# Mus musculus Gipc3 (PDZ domain-containing protein GIPC3)

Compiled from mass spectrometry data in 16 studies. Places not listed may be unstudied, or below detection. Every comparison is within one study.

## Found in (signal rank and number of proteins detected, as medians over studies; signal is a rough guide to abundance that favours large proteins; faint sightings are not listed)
brain endothelial cells  #2500 of 5500 (3 studies, 1400 to 2500)
liver endothelial cells  #2200 of 4100 (1 study)
kidney glomerulus  #3200 of 8800 (1 study)
testis  #3500 of 8400 (3 studies, 1900 to 4200)
liver sinusoidal endothelial cells  #3600 of 6500 (1 study)
lung  #3700 of 6600 (5 studies, 2000 to 4600)
glomeruli  #5500 of 9700 (1 study)

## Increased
testis of six-week-old male C57 mice; NHWD870 (4 mg/kg, 3 weeks) vs untreated: 1.5x (n=3)

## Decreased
lung tissue of mice; bleomycin-induced fibrosis at day 28 vs healthy day 0: 1.8x (n=4)